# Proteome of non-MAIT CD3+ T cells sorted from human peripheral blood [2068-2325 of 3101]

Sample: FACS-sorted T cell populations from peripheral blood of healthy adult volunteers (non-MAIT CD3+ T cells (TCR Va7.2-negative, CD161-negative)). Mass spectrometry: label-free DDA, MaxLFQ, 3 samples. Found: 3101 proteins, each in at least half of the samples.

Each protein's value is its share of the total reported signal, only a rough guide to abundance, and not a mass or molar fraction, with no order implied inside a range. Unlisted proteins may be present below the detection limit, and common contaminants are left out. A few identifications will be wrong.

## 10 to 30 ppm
gene	accession	description
AASDHPPT	Q9NRN7	L-aminoadipate-semialdehyde dehydrogenase-phosphopantetheinyl transferase
ABCF3	Q9NUQ8	ATP-binding cassette sub-family F member 3
ACAA1	P09110	3-ketoacyl-CoA thiolase, peroxisomal
ACBD3	Q9H3P7	Golgi resident protein GCP60
ACSL3	O95573	Fatty acid CoA ligase Acsl3
ADA2	Q9NZK5	Adenosine deaminase 2
ADAM10	O14672	Disintegrin and metalloproteinase domain-containing protein 10
AKAP8	O43823	A-kinase anchor protein 8
ALDH18A1	P54886	Delta-1-pyrroline-5-carboxylate synthase
ALKBH5	Q6P6C2	RNA demethylase ALKBH5
AMPD3	Q01432	AMP deaminase 3
AP1S2	P56377	AP-1 complex subunit sigma-2
APOBR	Q0VD83	Apolipoprotein B receptor
APOL3	O95236	Apolipoprotein L3
ARAP1	Q96P48	Arf-GAP with Rho-GAP domain, ANK repeat and PH domain-containing protein 1
ARGLU1	Q9NWB6	Arginine and glutamate-rich protein 1
ARHGEF7	Q14155	Rho guanine nucleotide exchange factor 7
ARL1	P40616	ADP-ribosylation factor-like protein 1
ARMC1	Q9NVT9	Armadillo repeat-containing protein 1
ARMT1	Q9H993	Damage-control phosphatase ARMT1
ASH2L	Q9UBL3	Set1/Ash2 histone methyltransferase complex subunit ASH2
ATP2A2	P16615	Sarcoplasmic/endoplasmic reticulum calcium ATPase 2
ATXN10	Q9UBB4	Ataxin-10
BABAM2	Q9NXR7	BRISC and BRCA1-A complex member 2
BCCIP	Q9P287	BRCA2 and CDKN1A-interacting protein
BCL2	P10415	Apoptosis regulator Bcl-2
BCL9L	Q86UU0	B-cell CLL/lymphoma 9-like protein
BLVRB	P30043	Flavin reductase (NADPH)
BMS1	Q14692	Ribosome biogenesis protein BMS1 homolog
BRD3	Q15059	Bromodomain-containing protein 3
BRD8	Q9H0E9	Bromodomain-containing protein 8
BSG	P35613	Basigin
BYSL	Q13895	Bystin
C11orf68	Q9H3H3	UPF0696 protein C11orf68
C16orf54	Q6UWD8	Transmembrane protein C16orf54
CBR4	Q8N4T8	3-oxoacyl-[acyl-carrier-protein] reductase
CD3G	P09693	T-cell surface glycoprotein CD3 gamma chain
CD4	P01730	T-cell surface glycoprotein CD4
CNPY2	Q9Y2B0	Protein canopy homolog 2
CNPY3	Q9BT09	Protein canopy homolog 3
COQ8A	Q8NI60	Atypical kinase COQ8A, mitochondrial
CPOX	P36551	Oxygen-dependent coproporphyrinogen-III oxidase, mitochondrial
CPT2	P23786	Carnitine O-palmitoyltransferase 2, mitochondrial
CRNKL1	Q9BZJ0	Crooked neck-like protein 1
CRYBG1	Q9Y4K1	Beta/gamma crystallin domain-containing protein 1
DCAF1	Q9Y4B6	DDB1- and CUL4-associated factor 1
DERA	Q9Y315	Deoxyribose-phosphate aldolase
DHX8	Q14562	ATP-dependent RNA helicase DHX8
DLGAP4	Q9Y2H0	Disks large-associated protein 4
DSP	P15924	Desmoplakin
DTYMK	P23919	Thymidylate kinase
DYNLRB1	Q9NP97	Dynein light chain roadblock-type 1
ECPAS	Q5VYK3	Proteasome adapter and scaffold protein ECM29
EEFSEC	P57772	Selenocysteine-specific elongation factor
EHD4	Q9H223	EH domain-containing protein 4
EIF2B2	P49770	Translation initiation factor eIF2B subunit beta
EIF4E	P06730	Eukaryotic translation initiation factor 4E
ELAC2	Q9BQ52	Zinc phosphodiesterase ELAC protein 2
ELP1	O95163	Elongator complex protein 1
ELP3	Q9H9T3	Elongator complex protein 3
ENGASE	Q8NFI3	Cytosolic endo-beta-N-acetylglucosaminidase
ENOPH1	Q9UHY7	Enolase-phosphatase E1
EPS15L1	Q9UBC2	Epidermal growth factor receptor substrate 15-like 1
EXOSC4	Q9NPD3	Exosome complex component RRP41
EXOSC7	Q15024	Exosome complex component RRP42
FAF2	Q96CS3	FAS-associated factor 2
FAM169A	Q9Y6X4	Soluble lamin-associated protein of 75 kDa
FAM50A/FAM50B	Q14320	Protein FAM50A
FKBP8	Q14318	Peptidyl-prolyl cis-trans isomerase FKBP8
FLAD1	Q8NFF5	FAD synthase
FNTA	P49354	Protein farnesyltransferase/geranylgeranyltransferase type-1 subunit alpha
FOXO1	Q12778	Forkhead box protein O1
FOXP1	Q9H334	Forkhead box protein P1
FRG1	Q14331	Protein FRG1
FYTTD1	Q96QD9	UAP56-interacting factor
GAPVD1	Q14C86	GTPase-activating protein and VPS9 domain-containing protein 1
GCLM	P48507	Glutamate--cysteine ligase regulatory subunit
GGCT	O75223	Gamma-glutamylcyclotransferase
GHITM	Q9H3K2	Growth hormone-inducible transmembrane protein
GMEB1	Q9Y692	Glucocorticoid modulatory element-binding protein 1
GMFB	P60983	Glia maturation factor beta
GNPDA2	Q8TDQ7	Glucosamine-6-phosphate deaminase 2
GNS	P15586	N-acetylglucosamine-6-sulfatase
GPKOW	Q92917	G-patch domain and KOW motifs-containing protein
GPRIN3	Q6ZVF9	G protein-regulated inducer of neurite outgrowth 3
GRIPAP1	Q4V328	GRIP1-associated protein 1
GRWD1	Q9BQ67	Glutamate-rich WD repeat-containing protein 1
GYS1	P13807	Glycogen [starch] synthase, muscle
HDDC3	Q8N4P3	Guanosine-3',5'-bis(diphosphate) 3'-pyrophosphohydrolase MESH1
HEATR1	Q9H583	HEAT repeat-containing protein 1
HECTD1	Q9ULT8	E3 ubiquitin-protein ligase HECTD1
HSD17B11	Q8NBQ5	Estradiol 17-beta-dehydrogenase 11
HSPA14	Q0VDF9	Heat shock 70 kDa protein 14
IGBP1	P78318	Immunoglobulin-binding protein 1
IKBKB	O14920	Inhibitor of nuclear factor kappa-B kinase subunit beta
IPCEF1	Q8WWN9	Interactor protein for cytohesin exchange factors 1
IRF3	Q14653	Interferon regulatory factor 3
ISG15	P05161	Ubiquitin-like protein ISG15
IWS1	Q96ST2	Protein IWS1 homolog
KDM2A	Q9Y2K7	Lysine-specific demethylase 2A
KPNA1	P52294	Importin subunit alpha-5
KPNA3	O00505	Importin subunit alpha-4
KRR1	Q13601	KRR1 small subunit processome component homolog
KYAT3	Q6YP21	Kynurenine--oxoglutarate transaminase 3
LAS1L	Q9Y4W2	Ribosomal biogenesis protein LAS1L
LAT	O43561	Linker for activation of T-cells family member 1
LBH	Q53QV2	Protein LBH
LGALS3	P17931	Galectin-3
LLPH	Q9BRT6	Protein LLP homolog
LSM1	O15116	U6 snRNA-associated Sm-like protein LSm1
MAGT1	Q9H0U3	Dolichyl-diphosphooligosaccharide--protein glycosyltransferase subunit MAGT1
MAPK13	O15264	Mitogen-activated protein kinase 13
MAPK3	P27361	Mitogen-activated protein kinase 3
MCRIP1	C9JLW8	Mapk-regulated corepressor-interacting protein 1
METAP1	P53582	Methionine aminopeptidase 1
METTL3	Q86U44	N(6)-adenosine-methyltransferase catalytic subunit METTL3
MGST3	O14880	Glutathione S-transferase 3, mitochondrial
MIOS	Q9NXC5	GATOR2 complex protein MIOS
MLEC	Q14165	Malectin
MRPL11	Q9Y3B7	Large ribosomal subunit protein uL11m
MRPL46	Q9H2W6	Large ribosomal subunit protein mL46
MRPS17	Q9Y2R5	Small ribosomal subunit protein uS17m
MRPS7	Q9Y2R9	Small ribosomal subunit protein uS7m
MTA1	Q13330	Metastasis-associated protein MTA1
MTMR1	Q13613	Phosphatidylinositol-3-phosphate phosphatase MTMR1
NCBP3	Q53F19	Nuclear cap-binding protein subunit 3
NDUFA11	Q86Y39	NADH dehydrogenase [ubiquinone] 1 alpha subcomplex subunit 11
NDUFAF2	Q8N183	NADH dehydrogenase [ubiquinone] 1 alpha subcomplex assembly factor 2
NDUFB1	O75438	NADH dehydrogenase [ubiquinone] 1 beta subcomplex subunit 1
NDUFB3	O43676	NADH dehydrogenase [ubiquinone] 1 beta subcomplex subunit 3
NDUFB7	P17568	NADH dehydrogenase [ubiquinone] 1 beta subcomplex subunit 7
NELFCD	Q8IXH7	Negative elongation factor C/D
NFYA	P23511	Nuclear transcription factor Y subunit alpha
NFYC	Q13952	Nuclear transcription factor Y subunit gamma
NIPBL	Q6KC79	Nipped-B-like protein
NOC4L	Q9BVI4	Nucleolar complex protein 4 homolog
NOP9	Q86U38	Nucleolar protein 9
NRM	Q8IXM6	Nurim
NUDT16L1	Q9BRJ7	Tudor-interacting repair regulator protein
NUP62	P37198	Nuclear pore glycoprotein p62
OARD1	Q9Y530	ADP-ribose glycohydrolase OARD1
PACSIN2	Q9UNF0	Protein kinase C and casein kinase substrate in neurons protein 2
PAPOLA	P51003	Poly(A) polymerase alpha
PARP10	Q53GL7	Protein mono-ADP-ribosyltransferase PARP10
PARP4	Q9UKK3	Protein mono-ADP-ribosyltransferase PARP4
PBXIP1	Q96AQ6	Pre-B-cell leukemia transcription factor-interacting protein 1
PCK2	Q16822	Phosphoenolpyruvate carboxykinase [GTP], mitochondrial
PGAM5	Q96HS1	Serine/threonine-protein phosphatase PGAM5, mitochondrial
PGP	A6NDG6	Glycerol-3-phosphate phosphatase
PHF1	O43189	PHD finger protein 1
PITPNA	Q00169	Phosphatidylinositol transfer protein alpha isoform
PLCB2	Q00722	1-phosphatidylinositol 4,5-bisphosphate phosphodiesterase beta-2
PLEKHF1	Q96S99	Pleckstrin homology domain-containing family F member 1
PMPCA	Q10713	Mitochondrial-processing peptidase subunit alpha
PNKP	Q96T60	Bifunctional polynucleotide phosphatase/kinase
POGLUT1	Q8NBL1	Protein O-glucosyltransferase 1
POLR1G	O15446	DNA-directed RNA polymerase I subunit RPA34
PPCS	Q9HAB8	Phosphopantothenate--cysteine ligase
PPIE	Q9UNP9	Peptidyl-prolyl cis-trans isomerase E
PPP1R10	Q96QC0	Serine/threonine-protein phosphatase 1 regulatory subunit 10
PPP1R21	Q6ZMI0	Protein phosphatase 1 regulatory subunit 21
PPP3CC	P48454	Serine/threonine-protein phosphatase 2B catalytic subunit gamma isoform
PPP4R2	Q9NY27	Serine/threonine-protein phosphatase 4 regulatory subunit 2
PRAF2	O60831	PRA1 family protein 2
PRAG1	Q86YV5	Inactive tyrosine-protein kinase PRAG1
PRDX4	Q13162	Peroxiredoxin-4
PRIM2	P49643	DNA primase large subunit
PRKAA1	Q13131	5'-AMP-activated protein kinase catalytic subunit alpha-1
PRKAG1	P54619	5'-AMP-activated protein kinase subunit gamma-1
PRKCQ	Q04759	Protein kinase C theta type
PRP4K	Q13523	Serine/threonine-protein kinase PRP4 homolog
PRRC2A	P48634	Protein PRRC2A
PSAP	P07602	Prosaposin
PSME3	P61289	Proteasome activator complex subunit 3
PTER	Q96BW5	N-acetyltaurine hydrolase
PTPN23	Q9H3S7	Tyrosine-protein phosphatase non-receptor type 23
PURB	Q96QR8	Transcriptional regulator protein Pur-beta
PYHIN1	Q6K0P9	Pyrin and HIN domain-containing protein 1
RAB18	Q9NP72	Ras-related protein Rab-18
RAB35	Q15286	Ras-related protein Rab-35
RABL6	Q3YEC7	Rab-like protein 6
RASSF5	Q8WWW0	Ras association domain-containing protein 5
RBM22	Q9NW64	Pre-mRNA-splicing factor RBM22
RBM28	Q9NW13	RNA-binding protein 28
RBM34	P42696	RNA-binding protein 34
RBX1	P62877	E3 ubiquitin-protein ligase RBX1
REPS1	Q96D71	RalBP1-associated Eps domain-containing protein 1
RFC4	P35249	Replication factor C subunit 4
RFC5	P40937	Replication factor C subunit 5
RGS19	P49795	Regulator of G-protein signaling 19
RIC8A	Q9NPQ8	Chaperone Ric-8A
RNASEH2A	O75792	Ribonuclease H2 subunit A
RNF40	O75150	E3 ubiquitin-protein ligase BRE1B
RNMT	O43148	mRNA cap guanine-N(7) methyltransferase
RPF2	Q9H7B2	Ribosome production factor 2 homolog
RRBP1	Q9P2E9	Ribosome-binding protein 1
SAMD9L	Q8IVG5	Sterile alpha motif domain-containing protein 9-like
SAP30BP	Q9UHR5	SAP30-binding protein
SCO1	O75880	Protein SCO1 homolog, mitochondrial
SDF2L1	Q9HCN8	Stromal cell-derived factor 2-like protein 1
SDR39U1	Q9NRG7	Epimerase family protein SDR39U1
SEC62	Q99442	Translocation protein SEC62
SERPINH1	P50454	Serpin H1
SGTA	O43765	Small glutamine-rich tetratricopeptide repeat-containing protein alpha
SHC1	P29353	SHC-transforming protein 1
SLC3A2	P08195	Amino acid transporter heavy chain SLC3A2
SNX12	Q9UMY4	Sorting nexin-12
SRP19	P09132	Signal recognition particle 19 kDa protein
STAG1	Q8WVM7	Cohesin subunit SA-1
STK39	Q9UEW8	STE20/SPS1-related proline-alanine-rich protein kinase
STT3B	Q8TCJ2	Dolichyl-diphosphooligosaccharide--protein glycosyltransferase subunit STT3B
SUPV3L1	Q8IYB8	ATP-dependent RNA helicase SUPV3L1, mitochondrial
SYTL1	Q8IYJ3	Synaptotagmin-like protein 1
SZRD1	Q7Z422	SUZ RNA-binding domain-containing
TATDN1	Q6P1N9	Deoxyribonuclease TATDN1
TBC1D17	Q9HA65	TBC1 domain family member 17
TBL1XR1	Q9BZK7	F-box-like/WD repeat-containing protein TBL1XR1
TCF7	P36402	Transcription factor 7
TEX10	Q9NXF1	Testis-expressed protein 10
THBS1	P07996	Thrombospondin-1
THNSL1	Q8IYQ7	Threonine synthase-like 1
TMEM209	Q96SK2	Transmembrane protein 209
TNPO3	Q9Y5L0	Transportin-3
TOLLIP	Q9H0E2	Toll-interacting protein
TP53BP1	Q12888	TP53-binding protein 1
TRAPPC10	P48553	Trafficking protein particle complex subunit 10
TRIM22	Q8IYM9	E3 ubiquitin-protein ligase TRIM22
TRMT10C	Q7L0Y3	tRNA methyltransferase 10 homolog C
TRMT112	Q9UI30	Multifunctional methyltransferase subunit TRM112-like protein
TSG101	Q99816	Tumor susceptibility gene 101 protein
TTC1	Q99614	Tetratricopeptide repeat protein 1
TUBB4A	P04350	Tubulin beta-4A chain
UBE2K	P61086	Ubiquitin-conjugating enzyme E2 K
UBE2O	Q9C0C9	(E3-independent) E2 ubiquitin-conjugating enzyme
UBQLN2	Q9UHD9	Ubiquilin-2
UBQLN4	Q9NRR5	Ubiquilin-4
UPF2	Q9HAU5	Regulator of nonsense transcripts 2
UPP1	Q16831	Uridine phosphorylase 1
UROD	P06132	Uroporphyrinogen decarboxylase
VAC14	Q08AM6	Protein VAC14 homolog
VAPB	O95292	Vesicle-associated membrane protein-associated protein B/C
VCPIP1	Q96JH7	Deubiquitinating protein VCPIP1
VEZF1	Q14119	Vascular endothelial zinc finger 1
VPS18	Q9P253	Vacuolar protein sorting-associated protein 18 homolog
WASHC5	Q12768	WASH complex subunit 5
WDR12	Q9GZL7	Ribosome biogenesis protein WDR12
WDR36	Q8NI36	WD repeat-containing protein 36
WTAP	Q15007	Pre-mRNA-splicing regulator WTAP
XPOT	O43592	Exportin-T
YKT6	O15498	Synaptobrevin homolog YKT6
YTHDC1	Q96MU7	YTH domain-containing protein 1
YTHDF2	Q9Y5A9	YTH domain-containing family protein 2
YTHDF3	Q7Z739	YTH domain-containing family protein 3
ZC3H14	Q6PJT7	Zinc finger CCCH domain-containing protein 14
ZCCHC8	Q6NZY4	Zinc finger CCHC domain-containing protein 8
ZGPAT	Q8N5A5	Zinc finger CCCH-type with G patch domain-containing protein
ZNF384	Q8TF68	Zinc finger protein 384
ZNF622	Q969S3	Cytoplasmic 60S subunit biogenesis factor ZNF622